KIF20A Kinesin-like protein KIF20A in Homo sapiens [O95235] (entries 1 to 267 of 534)

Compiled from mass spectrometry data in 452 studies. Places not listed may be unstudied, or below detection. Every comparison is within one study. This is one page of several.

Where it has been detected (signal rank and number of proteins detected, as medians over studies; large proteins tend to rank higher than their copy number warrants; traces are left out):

- SUIT-2 cells | #330 of 2500 (1 study)
- 1321N1 cells | #950 of 11000 (1 study)
- Ewing sarcoma cells | #870 of 7300 (1 study)
- KBM-7 cells | #970 of 7500 (1 study)
- 1BR3-hTERT cells | #980 of 7400 (1 study)
- OECM-1 cells | #940 of 6700 (1 study)
- LM2 cells | #990 of 7400 (1 study)
- cultured breast cell line | #1200 of 6900 (1 study)
- Burkitt lymphoma tumor | #1100 of 4900 (1 study)
- MIA PaCa-2 cells | #1300 of 6100 (6 studies, 1000 to 2500)
- naive pluripotent stem cells | #1100 of 4300 (1 study)
- HAP1 cells | #1400 of 7100 (11 studies, middle half 1200 to 1800)
- HUVEC-CS cells | #1300 of 5900 (1 study)
- TIG-3 cells | #1500 of 6700 (1 study)
- stem cell-derived cerebral organoids | #1400 of 5600 (1 study)
- SK-N-BE(2) cells (Homo sapiens with Human alphaherpesvirus 3) | #1400 of 5600 (1 study)
- SK-N-BE(2) cells | #1400 of 5600 (1 study)
- SNU-423 cells | #1600 of 6600 (1 study)
- A673 cells | #1500 of 5900 (2 studies, 1500 to 1600)
- K029A cells | #1600 of 6600 (1 study)
- MEL202 R625G-DEG cells | #1800 of 7900 (1 study)
- HFFF-TERT fibroblasts (Homo sapiens with Vaccinia virus) | #1800 of 6900 (2 studies, 1700 to 1800)
- BT-20 cells | #1900 of 8100 (1 study)
- vertebra bone marrow | #1600 of 5400 (1 study)
- Hep3B2.1-7 cells | #1800 of 6600 (1 study)
- HFFF-TERT fibroblasts | #1900 of 6900 (2 studies)
- Ishikawa cells | #1700 of 5400 (2 studies, 960 to 2400)
- Flp-In T-REx 293 cells | #2100 of 8300 (1 study)
- cancer cell lines | #2000 of 6900 (2 studies, 1800 to 2100)
- 293T cells | #2100 of 7600 (1 study)
- NT2-D1 cells | #1700 of 4800 (1 study)
- SNU-C5 cells (Homo sapiens with Escherichia coli) | #2300 of 9100 (1 study)
- 293T cells (Homo sapiens with Severe acute respiratory syndrome coronavirus 2) | #2100 of 7600 (1 study)
- C-28/I2 cells | #1500 of 3800 (1 study)
- UM-UC-3 cells | #1800 of 5200 (1 study)
- MO3.13 cells | #1000 of 1600 (1 study)
- embryonic stem cells | #2100 of 7100 (6 studies, 1500 to 3700)
- SNU-C5 cells | #2300 of 8000 (1 study)
- OCI-Ly1 cells | #2300 of 7900 (1 study)
- T-ALL cells | #2200 of 7500 (1 study)
- tumor pericytes | #2000 of 5600 (1 study)
- Huh7 cells (Homo sapiens with Severe acute respiratory syndrome coronavirus 2) | #2300 of 7600 (1 study)
- MFM223 and MDA-MB-231 cells | #2200 of 6900 (1 study)
- D283 Med cells | #2600 of 9600 (1 study)
- MDA-MB-468 cells | #2200 of 6700 (3 studies, 1800 to 2600)
- fibroblasts | #2300 of 7500 (2 studies, 1700 to 2900)
- KM12L4a cells | #2000 of 5600 (1 study)
- HLE-B3 cells | #1900 of 4600 (1 study)
- HL-60 cells | #2000 of 5400 (3 studies, 930 to 3800)
- induced pluripotent stem cells | #2400 of 7700 (15 studies, middle half 2100 to 3100)
- NCI-H929 cells | #2600 of 8500 (1 study)
- osteosarcoma cells | #2400 of 7100 (1 study)
- AC16 cells (Homo sapiens with Severe acute respiratory syndrome coronavirus 2) | #1900 of 4400 (1 study)
- Calu-3 cells | #2500 of 7400 (1 study)
- BLM cells | #2500 of 7700 (1 study)
- GAMG cells | #2500 of 7400 (1 study)
- SK-MEL-28 cells | #3000 of 11000 (1 study)
- Caco-2 cells | #2400 of 6800 (3 studies, 2000 to 3200)
- glioblastoma cells | #2100 of 5200 (2 studies, 2000 to 2200)
- GP2d cells | #2300 of 6200 (1 study)
- U2OS cells | #2400 of 6700 (9 studies, middle half 2200 to 3400)
- HPAC cells | #2300 of 6100 (1 study)
- cervical squamous cell carcinoma cells | #2400 of 6300 (1 study)
- ERα-CALUX cells | #2000 of 4700 (1 study)
- JJN-3 cells | #2800 of 8400 (1 study)
- MD55A3 cells | #2700 of 7700 (1 study)
- CD4+ T cells | #2700 of 7700 (1 study)
- SU.86.86 cells | #2800 of 7900 (1 study)
- BT-549 cells | #2600 of 7000 (3 studies, 2600 to 2900)
- HT-1080 cells | #2900 of 8500 (2 studies, 2400 to 3400)
- LS1034 cells | #2800 of 7900 (1 study)
- RPTEC/TERT1 cells | #2000 of 4000 (1 study)
- HaCaT cells | #2900 of 8400 (3 studies, 1900 to 4000)
- glioma stem cells | #3000 of 8500 (2 studies, 2600 to 3300)
- BJ-5ta cells | #2600 of 6400 (1 study)
- NALM-6 cells | #2900 of 8100 (1 study)
- BeWo b30 cells | #1900 of 3300 (1 study)
- ovarian clear cell carcinoma cells | #2500 of 6100 (1 study)
- renal proximal tubular epithelial cells (Homo sapiens with BK polyomavirus) | #2800 of 7500 (1 study)
- THP-1 cells | #2500 of 5900 (7 studies, 1800 to 4200)
- NCI-H660 cells | #3200 of 9500 (1 study)
- H9 embryonic stem cells | #2200 of 4600 (1 study)
- NCI-H1975 cells | #2900 of 7900 (1 study)
- A549 cells (Homo sapiens with Simian adenovirus Y25 with Severe acute respiratory syndrome coronavirus 2) | #2600 of 6400 (1 study)
- astrocytes | #1600 of 2400 (1 study)
- HBEC3-KT cells | #2200 of 4600 (1 study)
- OV231 cells | #2800 of 7200 (1 study)
- 143B cells | #2200 of 4500 (1 study)
- Caco-2 cells (Homo sapiens with Severe acute respiratory syndrome coronavirus 2) | #2400 of 5100 (4 studies, 2000 to 3200)
- hTERT RPE-1 cells | #2600 of 6100 (2 studies, 1800 to 3400)
- HMC3 cells | #3000 of 8100 (2 studies, 2500 to 3500)
- giant cell tumor of bone cells | #2800 of 7000 (1 study)
- iPS cells | #2200 of 4300 (3 studies, 2000 to 2500)
- U937 cells | #2600 of 5800 (5 studies, 2100 to 4200)
- Huh7 cells | #3000 of 7900 (6 studies, 2300 to 4700)
- LM3 cells | #2500 of 5300 (1 study)
- SKOV3-IP1 cells | #2700 of 6300 (1 study)
- trophectoderm-like cells | #3200 of 8600 (1 study)
- pelvis bone marrow | #2500 of 5500 (1 study)
- RH36 cells | #2200 of 4300 (1 study)
- COR-L24 cells | #3200 of 8500 (1 study)
- Hs 578T cells | #2600 of 5600 (2 studies, 2400 to 2800)
- fibroblasts (Homo sapiens with Murine respirovirus) | #3000 of 7300 (1 study)
- NLF cells | #2100 of 3600 (1 study)
- MDA-MB-231 cells | #2800 of 6400 (15 studies, middle half 2600 to 3300)
- embryoid bodies | #3000 of 7200 (1 study)
- SUM159PT cells | #2600 of 5500 (3 studies, 1600 to 2800)
- KYSE-270 cells | #3200 of 8300 (1 study)
- NB1 cells | #3200 of 8300 (2 studies, 2500 to 4000)
- renal proximal tubular epithelial cells | #3100 of 7500 (1 study)
- NCI-H1650 cells | #2100 of 3300 (1 study)
- iPSC-derived cardiac cells | #3000 of 6800 (1 study)
- KM12 cells | #2700 of 5500 (2 studies, 2500 to 2800)
- Calu-3 cells (Homo sapiens with Severe acute respiratory syndrome coronavirus 2) | #3100 of 7400 (2 studies, 2900 to 3300)
- Jurkat cells | #2900 of 6500 (9 studies, middle half 2200 to 3500)
- SW1990 cells | #3100 of 7000 (1 study)
- iPSC-derived cardiomyocytes | #3400 of 8600 (2 studies, 3000 to 3900)
- bladder cancer cell lines | #2600 of 4900 (1 study)
- OVCAR-3 cells | #3400 of 8700 (2 studies, 2700 to 4100)
- urothelial cells (Homo sapiens with BK polyomavirus) | #3200 of 7500 (1 study)
- T24 cells | #3300 of 7700 (2 studies, 3000 to 3600)
- urothelial cells | #3200 of 7500 (1 study)
- BE(2)-C cells | #3200 of 7400 (1 study)
- CuFi-5 cells | #2300 of 3700 (1 study)
- RS4;11 cells | #2900 of 5800 (1 study)
- PEO1 cells | #3000 of 6300 (1 study)
- WPMY-1 cells | #2100 of 3100 (1 study)
- prostate cancer cells | #2900 of 5800 (2 studies, 970 to 4800)
- H4 cells | #2700 of 5100 (1 study)
- HaCaT cells (Homo sapiens with Human alphaherpesvirus 1) | #2900 of 5800 (1 study)
- SK-MEL-147 cells | #3400 of 8000 (1 study)
- OVSAHO cells | #2800 of 5000 (1 study)
- neural stem cells | #3600 of 8400 (2 studies, 2600 to 4500)
- MOLT-4 cells | #2900 of 5600 (2 studies, 2800 to 3100)
- K562 cells | #3300 of 7200 (14 studies, middle half 2700 to 4200)
- AC16 cells | #3200 of 6500 (2 studies, 2300 to 4000)
- HFFF-TERT fibroblasts (Homo sapiens with human cytomegalovirus) | #3400 of 7300 (1 study)
- cultured cancer cells | #3600 of 8300 (1 study)
- HCT116 cells | #3300 of 6700 (14 studies, middle half 2900 to 3700)
- VL-17A cells | #3100 of 6100 (1 study)
- Panc 10.05 cells | #3000 of 5500 (1 study)
- LOUCY cells | #2400 of 3600 (1 study)
- U251 cells | #3300 of 6600 (2 studies, 3100 to 3400)
- luminal progenitor cells | #3100 of 5800 (1 study)
- SEM cells | #3600 of 8100 (1 study)
- HEK293 cells | #3400 of 7200 (25 studies, middle half 2700 to 3800)
- SaOS-2 cells | #3400 of 7000 (1 study)
- hESC-derived organoids | #3400 of 7200 (1 study)
- SIG-M5 cells | #3100 of 5800 (1 study)
- JeKo-1 cells | #3100 of 5500 (1 study)
- LS180 cells | #4300 of 11000 (1 study)
- T-REx-293 cells | #3900 of 8900 (1 study)
- SW480 cells | #3700 of 7900 (5 studies, 3300 to 4800)
- NCI-H1568 cells | #3500 of 7200 (1 study)
- HT-29 cells | #3600 of 7500 (3 studies, 2800 to 5300)
- DKFZ-BT66 cells | #3200 of 5700 (1 study)
- ML-2 cells | #3200 of 5800 (1 study)
- Merkel cell carcinoma xenograft tumor (Homo sapiens with Mus musculus) | #4300 of 11000 (1 study)
- SK-MEL-2 cells | #3400 of 6600 (1 study)
- bone marrow mesenchymal stem cells | #3500 of 7100 (1 study)
- ChiPS4 cells | #2600 of 3900 (1 study)
- HEL92.1.7 cells | #3200 of 5800 (1 study)
- MelJuSo cells | #3500 of 6700 (1 study)
- T47D cells | #3200 of 5800 (2 studies, 3200 to 3300)
- PNT1A cells | #3100 of 5300 (1 study)
- osteoblasts | #3600 of 7100 (1 study)
- 22Rv1 cells | #3400 of 6200 (2 studies, 2300 to 4500)
- HepG2 cells | #3700 of 7400 (8 studies, middle half 2400 to 4900)
- MCF7 and T47D cells | #3700 of 7400 (1 study)
- ARPE-19 cells | #4000 of 8300 (1 study)
- MCF-7 cells | #3800 of 7400 (11 studies, middle half 3100 to 4500)
- gastric cancer cell lines | #3800 of 7500 (1 study)
- A375 cells | #3800 of 7400 (4 studies, 2500 to 4900)
- OV81.2 cells | #3700 of 7200 (1 study)
- cancer-associated fibroblasts | #3500 of 6400 (1 study)
- HEK293T cells | #3700 of 7000 (23 studies, middle half 2800 to 4100)
- Flp-In 293 cells | #3900 of 7700 (1 study)
- THP-1 cells (Homo sapiens with Semliki Forest virus) | #3100 of 4900 (1 study)
- pluripotent stem cells | #3300 of 5600 (1 study)
- A549 cells (Homo sapiens with Influenza A virus) | #3600 of 6600 (2 studies, 2700 to 4500)
- A549-ACE2 cells | #3400 of 5700 (2 studies, 3200 to 3600)
- RPMI 8226 cells | #3100 of 4900 (1 study)
- LX-2 cells | #3800 of 7300 (2 studies, 2900 to 4800)
- Huh7 cells (Homo sapiens with SARS coronavirus) | #3600 of 6500 (1 study)
- TEX cells | #3700 of 6800 (1 study)
- SD-1 cells | #3400 of 5700 (1 study)
- DU145 cells | #3600 of 6200 (2 studies, 3400 to 3800)
- PLB-985 cells | #3500 of 5900 (1 study)
- SH-SY5Y cells | #4200 of 8400 (7 studies, 2600 to 4800)
- OCI-AML5 cells | #3500 of 5900 (1 study)
- foreskin fibroblasts | #3900 of 7200 (1 study)
- SKM-1 cells | #3600 of 6000 (1 study)
- neural progenitor cells | #4000 of 7500 (2 studies, 3800 to 4100)
- DKFZ-BT40 cells | #3500 of 5600 (1 study)
- iPSC-derived astrocytes (Homo sapiens with JC polyomavirus) | #4100 of 7600 (1 study)
- RKO cells | #3900 of 7000 (3 studies, 3300 to 4100)
- OCI-AML3 cells | #3600 of 6000 (1 study)
- DLD-1 cells | #4400 of 8900 (3 studies, 4200 to 5100)
- HEK293 Flp-In cells | #4400 of 8400 (1 study)
- A549 cells | #3900 of 6700 (10 studies, middle half 2800 to 4200)
- LNCaP AI cells | #3900 of 6700 (1 study)
- HEK293T cells (Homo sapiens with Severe acute respiratory syndrome coronavirus 2) | #3500 of 5200 (1 study)
- MM.1S cells | #4000 of 7000 (3 studies, 3800 to 4200)
- KG-1 cells | #3700 of 6000 (1 study)
- PL-21 cells | #3700 of 5700 (1 study)
- HFF-1 cells | #4100 of 7200 (2 studies, 3000 to 5200)
- Kasumi-1 cells | #3700 of 5900 (1 study)
- RCC4 cells | #3800 of 6300 (1 study)
- AsPC-1 cells | #4000 of 6700 (1 study)
- UT-7 cells | #3700 of 5900 (1 study)
- PANC-1 cells | #4200 of 7200 (4 studies, 1900 to 4800)
- A-498 cells | #4200 of 7400 (1 study)
- pericytes (Homo sapiens with Severe acute respiratory syndrome coronavirus 2) | #4000 of 6500 (1 study)
- RC-K8 cells | #4400 of 7800 (1 study)
- OCI-AML2 cells | #3900 of 6100 (1 study)
- blastocyst | #3800 of 5800 (1 study)
- NCI-H2030 cells | #3900 of 6200 (1 study)
- TT cells | #4500 of 8100 (1 study)
- LNCaP cells | #4400 of 7800 (2 studies, 4400 to 4500)
- lymphoma cell lines | #4800 of 9100 (1 study)
- WM239A cells | #4300 of 7200 (1 study)
- QBI-293 cells | #4200 of 7000 (1 study)
- colon organoids | #4400 of 7500 (1 study)
- pericytes (Homo sapiens with Human immunodeficiency virus 1 with Severe acute respiratory syndrome coronavirus 2) | #4100 of 6500 (1 study)
- AML cells | #3800 of 5700 (1 study)
- DAOY cells | #4300 of 7000 (1 study)
- KM12SM cells | #4200 of 6700 (1 study)
- EGI-1 cells | #3900 of 5800 (1 study)
- MCF10A cells | #4700 of 8400 (2 studies, 4100 to 5300)
- iPSC-derived neurons | #4200 of 6300 (2 studies, 3000 to 5300)
- LPS141 cells | #4200 of 6600 (1 study)
- SW620 cells | #4400 of 7200 (2 studies, 4300 to 4600)
- A431 cells | #4700 of 8000 (2 studies, 4200 to 5200)
- pericytes | #4200 of 6500 (1 study)
- Huh7 cells (Homo sapiens with MERS coronavirus) | #4400 of 6900 (1 study)
- MEG-01 cells | #4600 of 7400 (1 study)
- ovarian tumor | #4500 of 7300 (1 study)
- bone marrow mesenchymal stromal cells | #4100 of 5800 (1 study)
- EOL-1 cells | #4100 of 5900 (1 study)
- VCaP cells | #4200 of 6300 (2 studies, 3800 to 4700)
- PC-3 cells | #4900 of 8300 (2 studies, 4900 to 5000)
- A549-ACE2 cells (Homo sapiens with Severe acute respiratory syndrome coronavirus 2) | #4300 of 6300 (1 study)
- liver sinusoidal endothelial cells | #4500 of 6800 (1 study)
- dermal microvascular endothelial cells | #4500 of 6700 (2 studies)
- A2780 cells | #4800 of 7600 (2 studies, 4600 to 5000)
- U1 cells (Homo sapiens with Human immunodeficiency virus 1) | #4400 of 6400 (1 study)
- melanoma cells | #4800 of 7400 (1 study)
- N/TERT-1 keratinocytes | #4600 of 6900 (1 study)
- IMR-90 cells | #4900 of 7500 (1 study)
- A549-hACE2 cells (Homo sapiens with Severe acute respiratory syndrome coronavirus 2) | #4700 of 6700 (1 study)
- SW1463 cells | #5300 of 8600 (1 study)
- iPSC-derived neuronal cells | #5300 of 7600 (1 study)
- MAST109 cells | #5800 of 8700 (1 study)
- Mast97 cells | #5900 of 8700 (1 study)

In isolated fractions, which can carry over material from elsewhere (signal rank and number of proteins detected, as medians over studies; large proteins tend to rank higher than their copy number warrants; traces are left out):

- U2OS cells, nucleus | #110 of 1600 (1 study)
- MOLM-14 cells, extracellular vesicles | #270 of 2800 (1 study)
- RPE1 cells, chromatin | #380 of 4600 (1 study)
- Jurkat cells, extracellular vesicles | #430 of 4600 (1 study)
- fibroblasts, nucleus (Homo sapiens with Murine respirovirus) | #670 of 6600 (1 study)
- BEAS-2B cells, nucleus | #500 of 3600 (1 study)
- HEK293 cells, chromatin | #670 of 4500 (1 study)
- fibroblasts, nucleus | #840 of 6600 (1 study)
- KE-37 cells, centrosomes | #630 of 3000 (1 study)
- KBM-7 cells, chromatin | #750 of 3200 (1 study)
- Huh7 cells, nucleus | #910 of 4200 (1 study)
- PANC-1 cells, extracellular vesicles | #710 of 2500 (1 study)
- U2OS cells, chromatin | #900 of 3600 (2 studies, 690 to 1100)